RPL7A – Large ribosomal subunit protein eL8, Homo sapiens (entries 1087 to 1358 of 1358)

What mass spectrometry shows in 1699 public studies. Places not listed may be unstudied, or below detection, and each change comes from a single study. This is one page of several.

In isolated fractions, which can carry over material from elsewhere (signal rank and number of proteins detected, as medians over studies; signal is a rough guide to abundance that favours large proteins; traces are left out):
• Jurkat cells, extracellular vesicles [no. 270 of 3100 (2 studies, 220 to 320)]
• breast fibroblasts, extracellular vesicles [no. 170 of 1100 (1 study)]
• C91/PL cells, virions (Homo sapiens with Human T-lymphotropic virus 1) [no. 230 of 2100 (1 study)]
• pancreatic cancer cell lines, cell surface [no. 300 of 3600 (1 study)]
• PC-3 cells, extracellular vesicles [no. 300 of 3600 (1 study)]
• KOPN-8 cells, cell surface [no. 240 of 2100 (1 study)]
• T24 cells, extracellular matrix [no. 150 of 880 (1 study)]
• HAP1 cells, nucleus [no. 250 of 2400 (1 study)]
• REH cells, cell surface [no. 250 of 2300 (1 study)]
• T128 cells, cell surface [no. 270 of 2800 (1 study)]
• RS4;11 cells, cell surface [no. 270 of 2600 (1 study)]
• stomach, ultrafiltrate fraction (<10 kDa) [no. 110 of 410 (1 study)]
• HPDE6-C7 cells, cell-derived extracellular matrix [no. 120 of 570 (1 study)]
• 3D bone model, culture medium [no. 250 of 2300 (1 study)]
• MM.1S cells, cell surface [no. 280 of 2900 (1 study)]
• fetal cortex cerebroids, cellular CHAPS-soluble fraction [no. 280 of 2700 (1 study)]
• pancreatic cancer cell lines, nucleus [no. 280 of 2800 (1 study)]
• cancer-associated fibroblasts, culture medium [no. 340 of 4100 (1 study)]
• U2OS cells, nucleus [no. 260 of 2300 (2 studies, 200 to 320)]
• MDA-MB-231 cells, extracellular vesicles [no. 240 of 2000 (4 studies, 87 to 560)]
• KU812 cells, RNA-binding proteome [no. 200 of 1400 (1 study)]
• natural killer cells, extracellular vesicles [no. 140 of 700 (1 study)]
• fibroblasts, nucleus (Homo sapiens with Murine respirovirus) [no. 450 of 6600 (1 study)]
• fibroblasts, nucleus [no. 450 of 6600 (1 study)]
• skin fibroblasts, extracellular vesicles [no. 120 of 520 (1 study)]
• virions (Human betaherpesvirus 5 with Homo sapiens) [no. 260 of 2300 (2 studies, 120 to 410)]
• SW480 cells, extracellular vesicles [no. 230 of 1600 (2 studies, 93 to 370)]
• J82 cells, extracellular matrix [no. 120 of 430 (1 study)]
• ascites, extracellular vesicles [no. 290 of 2400 (2 studies, 250 to 330)]
• MDA-MB-231 cells, mitochondria [no. 270 of 2100 (1 study)]
• retinal pigment epithelium, mitochondria-enriched fraction [no. 390 of 4100 (1 study)]
• spinal cord, synaptoneurosomes [no. 460 of 5500 (1 study)]
• angular gyrus, sarkosyl-insoluble fraction [no. 550 of 7500 (1 study)]
• H69AR cells, membranes [no. 180 of 830 (1 study)]
• PC-3 cells, membranes [no. 440 of 4600 (1 study)]
• Man-13 embryonic stem cells, culture medium [no. 310 of 2300 (1 study)]
• U2OS cells, SDS-insoluble fraction [no. 210 of 1000 (1 study)]
• Jurkat cells, nucleus [no. 290 of 1900 (1 study)]
• brain microvascular endothelial cells, extracellular vesicles [no. 310 of 2200 (2 studies, 100 to 520)]
• HEK293T cells, lysosomes [no. 340 of 2700 (1 study)]
• AGS cells, extracellular vesicles (Homo sapiens with Helicobacter pylori) [no. 260 of 1600 (1 study)]
• T47D cells, mitochondria [no. 300 of 2100 (1 study)]
• pancreatic stellate cells, cell surface [no. 280 of 1800 (1 study)]
• prefrontal cortex, small extracellular vesicles [no. 150 of 510 (1 study)]
• angular gyrus, Sarkosyl-soluble fraction [no. 430 of 4000 (1 study)]
• HUVEC, extracellular vesicles (Homo sapiens with Zika virus) [no. 170 of 660 (1 study)]
• trophectoderm stem cells, extracellular vesicles [no. 320 of 2300 (1 study)]
• monocyte-derived macrophages, culture medium [no. 210 of 930 (1 study)]
• skin, soluble ECM extract [no. 180 of 700 (1 study)]
• pancreatic stellate cells, culture medium [no. 320 of 2100 (1 study)]
• HD-MB03 cells, nucleus [no. 320 of 2200 (1 study)]
• iPSC-derived astrocytes, extracellular vesicles [no. 420 of 3600 (1 study)]
• aortic valve, core matrisome extract [no. 200 of 740 (1 study)]
• SW480 cells, culture medium [no. 520 of 5100 (1 study)]
• fibroblasts, mitochondria [no. 350 of 2300 (1 study)]
• HepaRG cells, culture medium [no. 180 of 640 (1 study)]
• HEK293 cells, soluble fraction [no. 480 of 4300 (1 study)]
• REH cells, nucleus [no. 280 of 1400 (1 study)]
• Expi293F cells, extracellular vesicles [no. 410 of 2900 (1 study)]
• K562 cells, mitochondria [no. 430 of 3100 (1 study)]
• primary NK cells, extracellular vesicles [no. 330 of 1700 (1 study)]
• cancer-associated myofibroblasts, culture medium [no. 250 of 1000 (1 study)]
• K562 cells, SMA-resistant membranes [no. 210 of 710 (1 study)]
• pancreatic cancer stem cells, culture medium [no. 300 of 1400 (1 study)]
• CD4+ T cells, extracellular vesicles [no. 250 of 1000 (1 study)]
• glomerulus, extracellular matrix-enriched fraction [no. 270 of 1100 (1 study)]
• IMR-90 cells, lysosomes [no. 300 of 1300 (1 study)]
• MCF10A cells, extracellular vesicles [no. 370 of 2100 (1 study)]
• liver, RIPA-insoluble fraction [no. 330 of 1600 (1 study)]
• Ewing sarcoma xenograft tumors, plasma membrane (Homo sapiens with Mus musculus) [no. 360 of 1800 (1 study)]
• Jurkat cells, SMA-resistant membranes [no. 320 of 1500 (1 study)]
• brain, extracellular matrix [no. 310 of 1200 (1 study)]
• HEK293T cells, mitochondria [no. 470 of 2800 (2 studies, 380 to 560)]
• kidney tubulointerstitium, extracellular matrix-enriched fraction [no. 350 of 1500 (1 study)]
• Huh7 cells, nucleus [no. 580 of 4200 (1 study)]
• SH-SY5Y cells, mitochondria [no. 490 of 3000 (1 study)]
• liver, RIPA-soluble fraction [no. 430 of 2200 (1 study)]
• iPSC-derived motor neurons, synaptosomes [no. 530 of 3300 (1 study)]
• THP-1 cells, culture medium [no. 410 of 2000 (1 study)]
• U2OS cells, chromatin [no. 560 of 3600 (2 studies, 210 to 900)]
• breast adipose tissue, extracellular vesicles [no. 440 of 2300 (1 study)]
• retina, extracellular vesicles [no. 340 of 1300 (1 study)]
• Caco-2 cells, culture medium [no. 420 of 2000 (1 study)]
• induced pluripotent stem cells, culture medium [no. 380 of 1600 (1 study)]
• PANC-1 cells, extracellular vesicles [no. 480 of 2500 (1 study)]
• appendix, lysosome-enriched fraction [no. 460 of 2100 (1 study)]
• umbilical vein endothelial cells, mitochondria (Homo sapiens with Acinetobacter baumannii) [no. 500 of 2600 (1 study)]
• MCF7 cells, membrane and organelle fraction [no. 420 of 1800 (1 study)]
• keratinocytes, integrin adhesion complexes [no. 390 of 1500 (1 study)]
• bronchial epithelial cells, mucus [no. 650 of 4000 (1 study)]
• HEK293 cells, culture medium [no. 530 of 2500 (1 study)]
• MDA-MB-468 cells, culture medium [no. 530 of 2400 (1 study)]
• MIA PaCa-2 cells, culture medium [no. 570 of 2600 (1 study)]
• MDA-MB-231 cells, sheddome supernatant [no. 510 of 2100 (1 study)]
• SHEP21N cells, membranes [no. 640 of 3200 (1 study)]
• fibroblasts, culture medium [no. 480 of 1700 (1 study)]
• retina, lysis buffer extract [no. 780 of 4400 (1 study)]
• HBEC34-KT cells, culture medium [no. 840 of 5000 (1 study)]
• lung, extracellular vesicles [no. 510 of 1800 (1 study)]
• fetal cortex cerebroids, insoluble extracellular matrix fraction [no. 610 of 2500 (1 study)]
• nasal epithelial cells, mucus [no. 760 of 4000 (1 study)]
• MDA-MB-231 cells, culture medium [no. 640 of 2700 (3 studies, 540 to 760)]
• pancreatic ductal adenocarcinoma cells, secretome [no. 690 of 3100 (1 study)]
• fibroblasts, cytosol [no. 980 of 6100 (1 study)]
• LNCaP cells, extracellular vesicles [no. 780 of 3800 (1 study)]
• SUIT-2 cells, culture medium [no. 540 of 1900 (1 study)]
• iPSC-derived astrocytes, culture medium [no. 720 of 3100 (1 study)]
• colorectal cancer organoids, culture medium [no. 780 of 3700 (1 study)]
• hippocampus, RIPA buffer extract [no. 860 of 4200 (1 study)]
• mesenchymal stromal cells, extracellular vesicles [no. 630 of 2200 (1 study)]
• fibroblasts, cytosol (Homo sapiens with Murine respirovirus) [no. 1100 of 5900 (1 study)]
• HCT116 cells, culture medium [no. 740 of 2500 (1 study)]
• naive pluripotent stem cells, chromatin [no. 1100 of 5600 (1 study)]
• ASC52telo cells, extracellular vesicles [no. 980 of 3700 (1 study)]
• K562 cells, NP-40-soluble fraction [no. 1200 of 5400 (1 study)]
• brain white matter, myelin [no. 1200 of 4600 (1 study)]

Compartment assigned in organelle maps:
• ribosome [Flp-In 293 cells, U2OS cells, SGBS adipocytes, THP-1 cells, iNeurons, CFBE41o- cells]

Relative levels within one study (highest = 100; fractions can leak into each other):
• SU.86.86 cells 100, KYSE-270 cells 93, TT cells 41, COR-L24 cells 28
• medial ganglionic eminence 100, lateral ganglionic eminence 86, cerebral cortex 65, dorsal subventricular zone 60, down to subplate 18
• fractions of trophectoderm stem cells: nanovesicles 100, whole 38, extracellular vesicles 16
• Panc 10.05 cells 100, SW1990 cells 84, MIA PaCa-2 cells 58, AsPC-1 cells 51, down to PANC-1 cells 43
• pancreatic stellate cells 100, PANC-1 and stellate cell co-culture 10, PANC-1 cells 8
• pancreatic stellate cells 100, PANC-1 cells 30, PANC-1 and stellate cell co-culture 24
• bone marrow reticulocytes 100
• fractions of HEK293T cells: microsomes 100, REEP5-positive ER membrane vesicles 20, whole 16
• fractions of HEK293T cells: microsomes 100, SEC61b-positive ER membrane vesicles 26, whole 17
• fractions of MDA-MB-231 cells: small extracellular vesicles 100, large extracellular vesicles 98, blebbisomes 97, motile vesicles 49

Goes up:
• PeS-9 (4 µM, 48 h) vs DMSO vehicle [human 22Rv1 prostate cancer cells]: 1.7× (n=3)
• EBV infection (2 days) vs uninfected [primary B cells isolated from human peripheral blood and cultured]: 1.4× (n=3)
• EBV infection (4 days) vs uninfected [primary B cells isolated from human peripheral blood and cultured]: 1.6× (n=3)
• EBV infection (7 days) vs uninfected [primary B cells isolated from human peripheral blood and cultured]: 1.5× (n=3)
• EBV infection (14 days) vs uninfected [primary B cells isolated from human peripheral blood and cultured]: 1.4× (n=3)
• 7 days storage vs immediate processing, citrate tube [large extracellular vesicles isolated from blood plasma of healthy adults]: 6.8× (n=3)
• triple-negative breast tumor vs matched adjacent non-tumor tissue [surgically resected breast tissue from patients with triple-negative breast cancer]: 1.8× (n=9)
• 96 h after BCR stimulation vs before stimulation [primary chronic lymphocytic leukemia B cells from peripheral blood of patients, cultured ex vivo]: 34× (n=6)
• colon tumour vs non-tumour mucosa [extracellular vesicles isolated from the interstitium of human colon tissue]: 1.9× (n=10)
• leader vs follower subpopulation [conditioned medium of human H1299 leader subpopulation cells vs conditioned medium of human H1299 follower subpopulation cells]: 2.5× (n=4)
• MG132 vs DMSO in cysteine-free medium [human HEK293T cells]: 1.8× (n=4)
• HNF4A DNA-binding domain deletion vs wild type, at day 16 [immature hepatocytes (day 16 of differentiation) derived from human embryonic stem cells]: 2.2× (n=4)
• MERS-CoV infection (24 h) vs mock [human Huh7 hepatoma cells]: 1.4× (n=3)
• aneurysm tissue without thrombus vs control aorta [infrarenal abdominal aorta tissue from human adults]: 1.7× (n=5)
• Crohn's disease vs healthy control [intestinal biopsies (ileum or colon) from newly diagnosed, treatment-naive patients and healthy controls]: 1.6× (n=67)
• JC polyomavirus infection (day 14) vs mock infection [small extracellular vesicles from the supernatant of human iPSC-derived astrocytes]: 2.3× (n=4)
• JC polyomavirus infection (day 21) vs mock infection [small extracellular vesicles from the supernatant of human iPSC-derived astrocytes]: 2.8× (n=4)
• JC polyomavirus infection (day 28) vs mock infection [small extracellular vesicles from the supernatant of human iPSC-derived astrocytes]: 2.2× (n=4)
• heat shock (2 h recovery) vs mock shock [NP-40-soluble proteins of human K562 cells]: 1.3× (n=3)
• severe alcohol-related hepatitis vs healthy liver [RIPA-insoluble protein fraction of human liver tissue]: 1.7× (n=11)
• MALAT1 knockdown vs negative control [human LM3 hepatocellular carcinoma cells]: 1.5× (n=3)
• CL1-5 cell line vs CL1-0 cell line [membrane proteins from human lung adenocarcinoma cell lines]: 1.6× (n=3)
• classical Hodgkin lymphoma cells vs small lymphocytic lymphoma cells [laser-microdissected cells from FFPE lymph node tissue of a patient with composite lymphoma]: 2.2× (n=4, technical repeats)
• SHP099 vs DMSO [conditioned medium of human pancreatic stellate cells]: 1.7× (n=3)
• 48 h after enzymatic dissociation vs undissociated monolayer [human induced pluripotent stem cell-derived retinal pigment epithelium monolayers]: 1.5× (n=3)

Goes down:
• term vs second trimester gestation [extracellular vesicles isolated from human amniotic fluid]: 1.8× (n=6)
• 24 h after induction vs uninduced, both DMSO vehicle [chromatin fraction of human BLaER1 cells]: 1.6× (n=3)
• prototypic OROV BeAn infection vs mock [brain organoids derived from human induced pluripotent stem cells]: 2.8× (n=3)
• novel reassortant OROV infection vs mock [brain organoids derived from human induced pluripotent stem cells]: 2.3× (n=3)
• TWS119 (7 µmol/L) vs DMSO [chronically stimulated human primary CD8+ T cells expanded in culture]: 5× (n=3)
• day 43 vs day 0 of differentiation [human cerebral organoids derived from stem cells]: 1.7× (n=4)
• day 70 vs day 0 of differentiation [human cerebral organoids derived from stem cells]: 2.3× (n=4)
• day 120 vs day 0 of differentiation [human cerebral organoids derived from stem cells]: 2.1× (n=4)
• cortical organoids (IDMA medium) vs undifferentiated iPSCs [10-week cortical organoids differentiated from human induced pluripotent stem cells vs human induced pluripotent stem cells (UCLiOO017-A-1 line)]: 3.2× (n=3)
• cortical organoids (BrainPhys medium) vs undifferentiated iPSCs [10-week cortical organoids differentiated from human induced pluripotent stem cells vs human induced pluripotent stem cells (UCLiOO017-A-1 line)]: 4.1× (n=3)
• FBL knockdown vs scrambled control, 96 h [cultured human cells]: 1.5× (n=3)
• 14 days of differentiation (PBS) vs undifferentiated [human neural stem cells differentiated in culture for 14 days vs human neural stem cells in culture]: 1.8× (n=3)
• 30 days of differentiation vs undifferentiated stem cells [human neocortex-derived neuroepithelial stem cell cultures]: 1.7× (n=3)
• 60 days of differentiation vs undifferentiated stem cells [human neocortex-derived neuroepithelial stem cell cultures]: 1.5× (n=3)
• 90 days of differentiation vs undifferentiated stem cells [human neocortex-derived neuroepithelial stem cell cultures]: 1.8× (n=3)
• 120 days of differentiation vs undifferentiated stem cells [human neocortex-derived neuroepithelial stem cell cultures]: 1.7× (n=2)
• embryoid body differentiation vs undifferentiated stem cells [embryoid bodies differentiated from human HS980 embryonic stem cells vs human HS980 embryonic stem cells]: 1.4× (n=3)
• neoplastic parenchyma vs histologically healthy acinar parenchyma [microdissected parenchymal regions of pancreas from pancreatic ductal adenocarcinoma patients]: 2.9× (n=9)
• conditioned medium from UVA-irradiated NHEK vs from non-irradiated NHEK [human HaCaT keratinocyte cell line]: 1.8× (n=7)
• heat shock vs control [crude chromatin fraction of human HEK293 cells]: 1.7× (n=3)
• MRPS31 knockout vs wild type [human HEK293 cells]: 1.6× (n=4)
• day 12 of hepatogenic differentiation vs day 0 undifferentiated [human induced pluripotent stem cells undergoing hepatogenic differentiation]: 2.1× (n=4)
• day 12 of HC3X differentiation vs day 0 undifferentiated [human induced pluripotent stem cells undergoing hepatogenic differentiation]: 2.2× (n=4)
• day 20 of HC3X differentiation vs day 0 undifferentiated [human induced pluripotent stem cells undergoing hepatogenic differentiation]: 2.3× (n=4)
• LYN knockout vs wild type [secreted proteins in serum-free conditioned medium of human HS-5 bone marrow stromal cells]: quantified only in LYN WT (n=3)
• SARS-CoV infection (24 h) vs mock [human Huh7 hepatoma cells]: 1.6× (n=3)
• SARS-CoV infection (48 h) vs mock [human Huh7 hepatoma cells]: 1.7× (n=3)
• poliovirus (3 h) vs mock [polysomes isolated from human Huh7 cells]: 1.7× (n=3)
• day 7 vs day 0 of differentiation [human imBMEP-A immortalized bone marrow erythroid progenitor cells]: 1.7× (n=8)
• induced hepatocytes vs iPSCs, both control [induced hepatocytes differentiated from human iPSCs in culture vs human induced pluripotent stem cells]: 1.5× (n=5)
• Ngn2-induced neurons (18 days) vs hiPSCs [human hiPSC-derived Ngn2-induced neurons vs human hiPSCs]: 2.1× (n=2)
• day 2 vs day 0 of neuronal differentiation [H9 human embryonic stem cells differentiating into induced neurons by NGN2 induction]: 1.5× (n=2)
• day 4 vs day 0 of neuronal differentiation [H9 human embryonic stem cells differentiating into induced neurons by NGN2 induction]: 1.9× (n=2)
• day 6 vs day 0 of neuronal differentiation [H9 human embryonic stem cells differentiating into induced neurons by NGN2 induction]: 2.1× (n=2)
• day 8 vs day 0 of neuronal differentiation [H9 human embryonic stem cells differentiating into induced neurons by NGN2 induction]: 2.1× (n=2); this study has 3 more such comparisons
• 9 days of differentiation vs undifferentiated iPSCs [human iPSC-derived NGN2-induced glial-free excitatory neurons (igNeurons) differentiated from iPSCs]: 6× (n=3)
• day 15 vs day 9 of differentiation [human iPSC-derived NGN2-induced glial-free excitatory neurons (igNeurons) differentiated from iPSCs]: 1.6× (n=3)
• day 40 neurons vs undifferentiated iPSCs [human iPSC-derived NGN2-induced glial-free excitatory neurons (igNeurons) differentiated from iPSCs]: 8.4× (n=3)
• day 7 of neuronal induction vs undifferentiated iPSCs [human iPSC-derived cells carrying doxycycline-inducible NGN2, cultured feeder-free]: 1.8× (n=3)
• day 14 of neuronal induction vs undifferentiated iPSCs [human iPSC-derived cells carrying doxycycline-inducible NGN2, cultured feeder-free]: 1.7× (n=3)
• day 17 of differentiation vs day 0 [human induced pluripotent stem cells differentiated into keratinocytes in culture]: 1.7× (n=5)
• day 28 of neuronal differentiation vs undifferentiated iPSCs [human KOLF2.1J iPSCs differentiated into neurons in culture]: 1.5× (n=5)
• day 5 vs day 0 of doxycycline-induced NGN3 differentiation [human NGN3-inducible iPSC-derived neurons (NGN3m line) differentiated in culture]: 2× (n=3)
• day 9 of differentiation vs day 0 iPSCs [human Ff-I01 iPSCs differentiated into hepatocyte-like cells in 2D culture]: 1.6× (n=3)
• day 13 of differentiation vs day 0 iPSCs [human Ff-I01 iPSCs differentiated into hepatocyte-like cells in 2D culture]: 1.5× (n=3)
• apical-out suspension culture vs Matrigel culture, both in differentiation medium for 6 days [human jejunal enteroids derived from adult stem cells]: 1.8× (n=4)
• differentiation day 1 (24 h) vs proliferating myoblasts (day -1) [immortalized human KM155C25 skeletal muscle satellite cells]: 1.5× (n=3)
• differentiation day 2 (48 h) vs proliferating myoblasts (day -1) [immortalized human KM155C25 skeletal muscle satellite cells]: 1.4× (n=3)
• differentiation day 3 (72 h) vs proliferating myoblasts (day -1) [immortalized human KM155C25 skeletal muscle satellite cells]: 1.9× (n=3)
• differentiation day 4 (96 h) vs proliferating myoblasts (day -1) [immortalized human KM155C25 skeletal muscle satellite cells]: 2× (n=3)
• day 15 of differentiation vs day 0, wild type [human LUHMES cells differentiated towards neurons in culture]: 2.2× (n=3)
• FGF2 (24 h) vs control [human MCF-7 breast cancer cells]: 1.5× (n=3)
• co-culture with neural progenitor cells vs spheroids alone [human MCF-7 breast cancer cells FACS-sorted from 3D spheroids]: 1.4× (n=4)
• palbociclib (7 days) vs DMSO, in serum-containing medium [human MDA-MB-231 breast cancer cells]: 1.6× (n=2)
• palbociclib (7 days) vs DMSO [serum-free culture medium of human MDA-MB-231 breast cancer cells]: 1.6× (n=3)
• MDA-MB-231 triple-negative breast cancer cells vs non-tumorigenic MCF-10A cells [human MDA-MB-231 breast cancer cells vs human MCF-10A breast epithelial cells]: 1.6× (n=9)
• 100 nM crenolanib vs DMSO control [extracellular vesicles secreted by human MOLM-14 acute myeloid leukemia cells]: 2× (n=3)
• 10 nM crenolanib plus 50 nM HPI-1 vs DMSO control [extracellular vesicles secreted by human MOLM-14 acute myeloid leukemia cells]: 2.1× (n=3)
• differentiation time point 10 vs time point 1 [human iPSC-derived patterned motor neurons]: 1.9× (n=2)
• TGFb1 (20 ng/ml, 5 h) vs untreated, both with control siRNA [conditioned medium of immortalized Duchenne muscular dystrophy human myotubes]: 3.2× (n=3)
• day 21 neural stem cells vs day 0 iPSCs [3D neural stem cell spheroids derived from human SBAD2 iPSCs by neural induction vs human SBAD2 induced pluripotent stem cells]: 5.1× (n=5)
• acinar cell carcinoma vs normal [formalin-fixed paraffin-embedded pancreas tissue from people]: 2× (n=9)
• pancreatoblastoma vs normal [formalin-fixed paraffin-embedded pancreas tissue from people]: 2× (n=9)
• pancreatic ductal adenocarcinoma vs normal [formalin-fixed paraffin-embedded pancreas tissue from people]: 3.3× (n=9)
• 5 uM brequinar (24 h) vs DMSO [human PaTu-8902 pancreatic cancer cells]: 1.5× (n=3)
• 500 nM brequinar (7 days) vs DMSO [human PaTu-8902 pancreatic cancer cells]: 1.6× (n=3)
• 5 uM brequinar (7 days) vs DMSO [human PaTu-8902 pancreatic cancer cells]: 2.5× (n=3)
• 5 uM brequinar (24 h) vs DMSO [human PaTu-8988T pancreatic cancer cells]: 1.5× (n=3)
• day 8 vs day 0 of neuronal induction, 2D culture [human ReNcell neural stem cells differentiated into neurons]: 1.5× (n=2)
• day 18 vs day 0 of neuronal induction, 2D culture [human ReNcell neural stem cells differentiated into neurons]: 1.5× (n=2)
• differentiated vs undifferentiated, wild type [human SH-SY5Y neuroblastoma cells]: 1.5× (n=3)
• retinoic acid in 10% FBS for 6 days vs undifferentiated [human SH-SY5Y neuroblastoma cells]: 1.7× (n=3)
• retinoic acid then retinoic acid plus TPA in 10% FBS for 6 days vs undifferentiated [human SH-SY5Y neuroblastoma cells]: 2.1× (n=3)
• retinoic acid in 3% FBS for 6 days vs undifferentiated [human SH-SY5Y neuroblastoma cells]: 1.7× (n=3)
• retinoic acid then retinoic acid plus TPA in 3% FBS for 6 days vs undifferentiated [human SH-SY5Y neuroblastoma cells]: 2× (n=3)
• periprosthetic joint infection vs non-infectious arthroplasty failure [sonicate fluid from arthroplasty components removed at revision surgery from people]: 1.7× (n=24)
• oxaliplatin vs untreated, both with scramble siRNA [human SW620 colorectal cancer cells]: 3.4× (n=3)
• oxaliplatin vs untreated, both with OGT knockdown [human SW620 colorectal cancer cells]: 3.8× (n=3)
• TNF plus cycloheximide (24 h) vs before treatment [culture supernatant of human THP-1 cells]: 2.6× (n=4)
• DON vs untreated [human U1 promonocytic cells latently infected with HIV-1]: 1.6× (n=3)
• DON plus prostratin vs untreated [human U1 promonocytic cells latently infected with HIV-1]: 1.6× (n=3)
• DON vs untreated [human U937 promonocytic cells]: 1.3× (n=3)
• DON plus prostratin vs untreated [human U937 promonocytic cells]: 1.4× (n=3)
• reconditioning with whole blood vs decellularized [tissue-engineered human veins]: 1.4× (n=15)
• osteoblastic vs osteolytic prostate cancer bone metastasis [decalcified lumbar vertebral cancellous bone from human cadavers]: 1.5× (n=14)
• aging vs control [human WI-38 fibroblast cells]: 1.4×

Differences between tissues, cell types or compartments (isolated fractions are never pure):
• late vs early endosomes, infected without amphotericin B [Homo sapiens A549 cells]: 1.8× lower (n=3)
• primary adipocytes vs stromal vascular fraction [Homo sapiens]: 1.5× lower (n=7)
• anion exchange early peak vs protein extract [guanidine-HCl extracts of thoracic aortic aneurysm tissue from patients]: 3.4× lower (n=3)
• P1 subpopulation vs unfractionated bulk sEVs [Homo sapiens cardiac progenitor cells extracellular vesicles]: 2.5× lower (n=4)
• P3 subpopulation vs unfractionated bulk sEVs [Homo sapiens cardiac progenitor cells extracellular vesicles]: 2.6× lower (n=4)
• nucleus vs cytosol, resting cells [Homo sapiens CD4+ T cells]: 1.8× lower (n=3)
• membrane/organelle fraction vs cytosol, resting cells [Homo sapiens CD4+ T cells]: 1.9× lower (n=3)
• nucleus vs cytoplasm in mock-infected cells [Homo sapiens cultured cells]: 2.5× higher (n=4)
• exomeres vs extracellular vesicle pellet, 2D culture [conditioned medium of human DiFi colorectal cancer cells]: 7.7× lower (n=3)
• supermeres vs extracellular vesicle pellet, 2D culture [conditioned medium of human DiFi colorectal cancer cells]: quantified only in EV pellet 2D (n=3)
• exomeres vs extracellular vesicle pellet, 3D culture [conditioned medium of human DiFi colorectal cancer cells]: quantified only in EV pellet 3D (n=3)
• supermeres vs extracellular vesicle pellet, 3D culture [conditioned medium of human DiFi colorectal cancer cells]: quantified only in EV pellet 3D (n=3)
• non-vesicular fraction vs small EVs [conditioned medium of human DiFi colorectal cancer cells grown in a 3D hollow-fiber bioreactor]: quantified only in Non-vesicular (n=4)
• foreskin fibroblasts vs HS980 embryonic stem cells [Homo sapiens]: 1.4× lower (n=3)
• plasma membrane vs crude membrane in hCMEC/D3 cells [Homo sapiens hCMEC/D3 cells]: 1.5× lower (n=3)
• microsomes vs cell lysate [human HEK293T cells expressing cleavable epitope-tagged REEP5]: 6× higher (n=3)
• microsomes vs cell lysate [human HEK293T cells expressing cleavable epitope-tagged SEC61b]: 5.7× higher (n=3)
• low-density vs normal-density neutrophils, both from G-CSF-treated donors [Homo sapiens]: 2.3× higher (n=6)
• low-density vs normal-density neutrophils, both after surgery [Homo sapiens]: 4.3× higher (n=4)
• MoVes vs small EVs [extracellular vesicles from human MDA-MB-231 breast cancer cells]: 2× lower (n=3)
• monocytes vs CD8+ T cells [Homo sapiens]: 1.5× lower (n=4)
• islets vs exocrine tissue, non-pregnant [Homo sapiens]: 2.3× lower (n=6)
• stroma vs tumor epithelium [Homo sapiens]: 2× lower (n=15)
• PC3 vs 22RV1 cells, both vehicle controls in full medium [Homo sapiens]: 1.6× higher (n=2)
• large EVs vs small EVs, both from non-demented controls [Homo sapiens prefrontal cortex]: 9.8× lower (n=3, technical repeats)
• skull vs vertebra [Homo sapiens]: 1.8× lower (n=15)
• spinal cord vs cerebral cortex [formalin-fixed paraffin-embedded mid-gestation human fetal brain tissue (14-16 gestational weeks)]: 2× lower (n=6)
• small extracellular vesicles vs cell lysate [human SW480 colorectal cancer cells]: 5× lower (n=3)
• large extracellular vesicles vs cell lysate [human SW480 colorectal cancer cells]: 4.8× lower (n=3)
• small extracellular vesicles vs cell lysate [human SW620 colorectal cancer cells]: 250× lower (n=3)
• large extracellular vesicles vs cell lysate [human SW620 colorectal cancer cells]: 8.2× lower (n=3)
• extracellular vesicles vs whole cell lysate [Homo sapiens trophectoderm stem cells]: 2.2× lower (n=6)

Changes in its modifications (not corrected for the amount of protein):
• S209 phosphorylation (P62424): 10% serum (10 min) vs untreated [human cardiac myocytes (HCM) in culture]: 2.7× lower (n=4)
• Y181 phosphorylation (P62424): regorafenib, selumetinib, vemurafenib and GDC-0994 combination vs vehicle [human SW620 colorectal carcinoma cells]: 2.2× higher (n=2)